## Caenorhabditis elegans CELE_Y6D1A.1 – Ribonuclease H

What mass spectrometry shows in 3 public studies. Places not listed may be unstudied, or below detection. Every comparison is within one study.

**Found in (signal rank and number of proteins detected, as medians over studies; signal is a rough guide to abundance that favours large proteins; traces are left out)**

young adult	no. 3600 of 5400 (1 study)

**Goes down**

whole adult Caenorhabditis elegans worms fed E. coli HT115 | adult day 12 vs adult day 2, both control RNAi | 8.8x (n=5)

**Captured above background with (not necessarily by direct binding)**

oligo(dT) pull-downs from young adult wild-type Caenorhabditis elegans worms | UV-crosslinked vs non-crosslinked oligo(dT) capture, wild type | 31x (n=2)
oligo(dT) pull-downs from young adult vhl-1(ok161) mutant Caenorhabditis elegans worms | UV-crosslinked vs non-crosslinked oligo(dT) capture, vhl-1(ok161) mutant | 27x (n=2)